# TG 56:6

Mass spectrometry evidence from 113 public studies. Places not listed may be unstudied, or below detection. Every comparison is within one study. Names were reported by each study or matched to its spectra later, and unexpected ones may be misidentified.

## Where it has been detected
* blood plasma (Homo sapiens) | 19 studies
* liver (Mus musculus) | 9 studies
* blood serum (Homo sapiens) | 8 studies
* blood plasma (Mus musculus) | 8 studies
* feces (Homo sapiens) | 4 studies
* blood plasma (Rattus norvegicus) | 4 studies
* subcutaneous adipose tissue (Homo sapiens) | 3 studies
* retina (Mus musculus) | 3 studies
* sciatic nerve (Mus musculus) | 3 studies
* breast cancer cell lines (Homo sapiens) | 2 studies
* kidney cancer cell lines (Homo sapiens) | 2 studies
* liver cancer cell lines (Homo sapiens) | 2 studies
* prostate cancer cell lines (Homo sapiens) | 2 studies
* stomach cancer cell lines (Homo sapiens) | 2 studies
* thyroid cancer cells (Homo sapiens) | 2 studies
* urinary tract cancer cells (Homo sapiens) | 2 studies
* visceral adipose tissue (Homo sapiens) | 2 studies
* Huh-7 Lok cells (Homo sapiens) | 2 studies
* liver (Homo sapiens) | 2 studies
* heart (Mus musculus) | 2 studies
* peritoneal macrophages (Mus musculus) | 2 studies
* bone marrow-derived macrophages (Mus musculus) | 2 studies
* kidney (Mus musculus) | 2 studies
* skeletal muscle (Mus musculus) | 2 studies
* cerebral cortex (Mus musculus) | 2 studies
* lung airways (Mus musculus) | 2 studies
* blood serum (Mus musculus) | 2 studies
* liver (Rattus norvegicus) | 2 studies
* feces (microbial community with Homo sapiens) | 2 studies
* eggs (Aedes albopictus) | 1 study
* seed (Arabidopsis thaliana) | 1 study
* blood plasma (Bos taurus) | 1 study
* follicular fluid (Bos taurus) | 1 study
* duodenum (Canis lupus familiaris) | 1 study
* ileum (Canis lupus familiaris) | 1 study
* blood plasma (Canis lupus familiaris) | 1 study
* autonomic ganglia cancer cell lines (Homo sapiens) | 1 study
* biliary tract cancer cell lines (Homo sapiens) | 1 study
* bone cancer cell lines (Homo sapiens) | 1 study
* central nervous system cancer cell lines (Homo sapiens) | 1 study
* endometrium cancer cell lines (Homo sapiens) | 1 study
* haematopoietic and lymphoid cancer cell lines (Homo sapiens) | 1 study
* large intestine cancer cell lines (Homo sapiens) | 1 study
* lung cancer cell lines (Homo sapiens) | 1 study
* esophagus cancer cell lines (Homo sapiens) | 1 study
* ovary cancer cell lines (Homo sapiens) | 1 study
* pancreas cancer cell lines (Homo sapiens) | 1 study
* pleura cancer cell lines (Homo sapiens) | 1 study
* salivary gland cancer cell lines (Homo sapiens) | 1 study
* skin cancer cell lines (Homo sapiens) | 1 study
* soft tissue cancer cell lines (Homo sapiens) | 1 study
* upper aerodigestive tract cancer cell lines (Homo sapiens) | 1 study
* MDA-MB-468 cells (Homo sapiens) | 1 study
* adipocytes (Homo sapiens) | 1 study
* dried blood spots (Homo sapiens) | 1 study
* Huh7 cells (Homo sapiens) | 1 study
* GSC 8-11 cells (Homo sapiens) | 1 study
* pancreatic cyst fluid (Homo sapiens) | 1 study
* skeletal muscle (Homo sapiens) | 1 study
* muscle (Homo sapiens) | 1 study
* AML cell lines (Homo sapiens) | 1 study
* B-cell ALL cell lines (Homo sapiens) | 1 study
* B-cell lymphoma cell lines (Homo sapiens) | 1 study
* CML cell lines (Homo sapiens) | 1 study
* Ewing sarcoma cell lines (Homo sapiens) | 1 study
* T-cell ALL cell lines (Homo sapiens) | 1 study
* T-cell lymphoma cell lines (Homo sapiens) | 1 study
* bile duct cancer cell lines (Homo sapiens) | 1 study
* chondrosarcoma cell lines (Homo sapiens) | 1 study
* colorectal cancer cell lines (Homo sapiens) | 1 study
* endometrial cancer cell lines (Homo sapiens) | 1 study
* esophageal cancer cell lines (Homo sapiens) | 1 study
* giant cell tumor cells (Homo sapiens) | 1 study
* glioma cells (Homo sapiens) | 1 study
* other leukemia cell lines (Homo sapiens) | 1 study
* NSCLC cell lines (Homo sapiens) | 1 study
* small cell lung cancer cells (Homo sapiens) | 1 study
* Burkitt lymphoma cell lines (Homo sapiens) | 1 study
* diffuse large B-cell lymphoma cell lines (Homo sapiens) | 1 study
* Hodgkin lymphoma cell lines (Homo sapiens) | 1 study
* medulloblastoma cell lines (Homo sapiens) | 1 study
* melanoma cell lines (Homo sapiens) | 1 study
* mesothelioma cell lines (Homo sapiens) | 1 study
* multiple myeloma cells (Homo sapiens) | 1 study
* neuroblastoma cell lines (Homo sapiens) | 1 study
* osteosarcoma cell lines (Homo sapiens) | 1 study
* ovarian cancer cell lines (Homo sapiens) | 1 study
* pancreatic cancer cell lines (Homo sapiens) | 1 study
* soft tissue sarcoma cells (Homo sapiens) | 1 study
* upper aerodigestive cancer cells (Homo sapiens) | 1 study
* K562 cells (Homo sapiens) | 1 study
* tongue (Homo sapiens) | 1 study
* BT-549 cells (Homo sapiens) | 1 study
* CD4+ T cells (Homo sapiens) | 1 study
* breast milk (Homo sapiens) | 1 study
* prostate (Homo sapiens) | 1 study
* BE(2) cells (Homo sapiens) | 1 study
* CHLA-122 cells (Homo sapiens) | 1 study
* CHLA-15 cells (Homo sapiens) | 1 study
* hepatocytes (Homo sapiens) | 1 study
* HCT116 cells (Homo sapiens) | 1 study
* brain organoids (Homo sapiens) | 1 study
* HEK293T cells (Homo sapiens) | 1 study
* thyroid (Homo sapiens) | 1 study
* aortic valve (Homo sapiens) | 1 study
* frontal cortex (Homo sapiens) | 1 study
* Hep3B cells (Homo sapiens) | 1 study
* HT-1080 cells (Homo sapiens) | 1 study
* A549 cells (Homo sapiens) | 1 study
* juvenile whole animal (Metacarcinus magister) | 1 study
* proximal small intestine (Mus musculus) | 1 study
* distal small intestine (Mus musculus) | 1 study
* gastric antrum (Mus musculus) | 1 study
* gastric corpus (Mus musculus) | 1 study
* dorsal root ganglion (Mus musculus) | 1 study
* macrophages (Mus musculus) | 1 study
* epididymal adipose tissue (Mus musculus) | 1 study
* blood serum (Mus musculus with Toxoplasma gondii) | 1 study
* inguinal adipose tissue (Mus musculus) | 1 study
* perigonadal adipose tissue (Mus musculus) | 1 study
* heart ventricle (Mus musculus) | 1 study
* MC38 tumor (Mus musculus) | 1 study
* visceral adipose tissue (Mus musculus) | 1 study
* CD4+ T cells (Mus musculus) | 1 study
* portal vein plasma (Mus musculus) | 1 study
* cecal contents (Mus musculus) | 1 study
* supraspinatus muscle (Rattus norvegicus) | 1 study
* distal colon (Rattus norvegicus) | 1 study
* colon (Rattus norvegicus) | 1 study
* intestinal neoplasm (Rattus norvegicus) | 1 study
* blood serum (Rattus norvegicus) | 1 study
* gastrocnemius muscle (Rattus norvegicus) | 1 study
* heart (Rattus norvegicus) | 1 study
* kidney (Rattus norvegicus) | 1 study
* lung (Rattus norvegicus) | 1 study
* fruit (Solanum lycopersicum) | 1 study

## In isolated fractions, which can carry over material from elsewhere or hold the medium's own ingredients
* culture medium (Homo sapiens) | 1 study
* skeletal muscle, mitochondria (Homo sapiens) | 1 study
* frontal cortex, extracellular vesicles (Homo sapiens) | 1 study
* gastric antrum, isolated glands (Mus musculus) | 1 study
* gastric corpus, isolated glands (Mus musculus) | 1 study
* blood plasma, lipoprotein fractions (Mus musculus) | 1 study
* kidney cortex, mitochondria (Rattus norvegicus) | 1 study

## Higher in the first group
* human A549 lung adenocarcinoma cells | 20% FBS vs 10% FBS | 2.3-fold (n=6)
* tricuspid aortic valve tissue from female patients with fibro-calcific aortic valve disease | calcific vs mildly diseased section | 1.6-fold (n=6)
* blood plasma of healthy adult volunteers | 4 h vs 0 h after a gamma-linolenic acid (borage oil) meal | 2.5-fold (n=22)
* blood plasma of rats fed a high-fat diet vs blood plasma of rats fed a low-fat control diet | high-fat diet vs low-fat control diet, before meal | 1.6-fold (n=10)
* blood plasma of adult male FVB/NJ mice | streptozotocin-induced diabetes (16 weeks) vs non-diabetic vehicle | 2.3-fold (n=6)
* human iPSC-derived brain organoids | PTEN and TP53 knockout vs wild type, both 1 month old | 1.8-fold (n=5)
* human iPSC-derived brain organoids | PTEN, TP53, CDKN2A and CDKN2B knockout vs wild type, both 1 month old | 3-fold (n=5)
* human iPSC-derived brain organoids | PTEN and TP53 knockout vs wild type, both 4 months old | 3.9-fold (n=5)
* human iPSC-derived brain organoids | PTEN, TP53, CDKN2A and CDKN2B knockout vs wild type, both 4 months old | 3.3-fold (n=5)
* human BT-549 breast cancer cells | eleostearic acid (25 µM, 8 h) vs vehicle, both with ACSL1 siRNA | 1.6-fold (n=3)
* colon of rats | fish oil vs no fish oil, both with AOM | 1.9-fold (n=3)
* dorsal root ganglia of male C57BL/6 mice | high-fat diet vs control diet, at 16 weeks | 3.9-fold (n=10)
* dorsal root ganglia of male C57BL/6 mice | high-fat diet vs control diet, at 24 weeks | 4.5-fold (n=10)
* stool of healthy adult volunteers | exclusive enteral nutrition diet vs omnivore diet | 2.1-fold (n=10)
* human HCT 116 colon carcinoma cells | outer layer of 3D spheroid vs 2D monolayer | 17-fold (n=4)
* left ventricle heart tissue of mice | infarct region 3 h after ischemia/reperfusion vs sham control | 1.8-fold (n=6)
* human Hep3B cells expressing wild-type PNPLA3 | oleic acid (24 h) vs basal medium, in wild-type PNPLA3 cells | 3.6-fold (n=12)
* human Hep3B cells expressing PNPLA3(I148M) | oleic acid (24 h) vs basal medium, in PNPLA3(I148M) cells | 2.8-fold (n=12)
* human K562 cells | 1000 nM methotrexate (24 h) vs vehicle | 2.6-fold (n=10)
* liver of adult male C57BL/6 mice | maternal high-fat diet vs maternal control diet, offspring on control diet | 8.2-fold (n=5)
* sciatic nerve of mice | db/db diabetic vs db/m control | 1.7-fold (n=10)
* subcutaneous white adipose tissue pools from humans | obese vs lean, subcutaneous depot | 2.1-fold (n=3)
* left supraspinatus muscle of rats | 10 days after rotator cuff tear vs before tear | 2.4-fold (n=5)
* left supraspinatus muscle of rats | 60 days after rotator cuff tear vs before tear | 2.8-fold (n=5)
* ventricles of approximately 20-week-old male FVB/N mice | caPI3K transgene (heterozygous) vs non-transgenic, males | 1.6-fold (n=9)
* visceral adipose tissue of C57BL/6 mice bearing MC38 tumors | high fat diet vs control diet | 1.6-fold (n=5)

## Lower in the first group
* blood plasma of rats | resistant starch diet vs control starch diet | 1.6-fold (n=7)
* blood plasma of Ldlr-/- mice fed a high-fat diet enriched in trans unsaturated fatty acids | myriocin vs no myriocin, both on trans-unsaturated high-fat diet | 2-fold (n=10)
* blood plasma of 26-week-old female mice | alkylglycerol diet vs standard chow, in non-transgenic mice | 1.9-fold (n=11)
* breast milk of lactating women | 3 months after delivery vs at delivery | 1.7-fold (n=44)
* dorsal root ganglia of male C57BL/6 mice | diet reversal to 10% fat vs continued high-fat diet, at 24 weeks | 3.1-fold (n=10)
* dorsal root ganglia of male C57BL/6 mice | diet reversal to 10% fat vs continued high-fat diet, both with streptozotocin, at 24 weeks | 3.3-fold (n=10)
* feces of infants and young children | age 24 months vs birth | 13-fold (n=40)
* heart of adult male F344 rats | 8 weeks of endurance training vs sedentary control | 1.6-fold (n=5)
* ventricles of 26-week-old female mice | dilated cardiomyopathy vs non-transgenic, both on standard chow | 2.2-fold (n=8)
* ventricles of 26-week-old female mice | alkylglycerol diet vs standard chow, in dilated cardiomyopathy | 2.2-fold (n=7)
* ventricles of 26-week-old female mice | alkylglycerol diet vs standard chow, in non-transgenic mice | 2.5-fold (n=11)
* ventricles of 26-week-old male mice | alkylglycerol diet vs standard chow, in dilated cardiomyopathy | 1.9-fold (n=8)
* ventricles of 26-week-old male mice | alkylglycerol diet vs standard chow, in non-transgenic mice | 1.6-fold (n=7)
* liver of male C57BL/6J mice | aged (112 weeks) vs young (8 weeks) | 1.7-fold (n=5)
* liver of adult male C57BL/6 mice | macrophage Hif1a knockout vs wild type, maternal high-fat diet and control diet for offspring | 11-fold (n=5)
* liver of Ldlr-/- mice | trans-fatty-acid vs cis-fatty-acid high-fat diet | 2.8-fold (n=10)
* microdissected lung airways of adult male BALB/c mice | house dust mite sensitization vs saline, filtered air | 1.5-fold (n=8)
* ventricles of approximately 20-week-old female FVB/N mice | dnPI3K transgene (homozygous) vs non-transgenic, females | 2.7-fold (n=11)
* ventricles of approximately 20-week-old male FVB/N mice | dnPI3K transgene (homozygous) vs non-transgenic, males | 1.8-fold (n=7)

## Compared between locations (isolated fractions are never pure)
* Mus musculus | gastric corpus vs gastric antrum | 2.7-fold lower (n=6)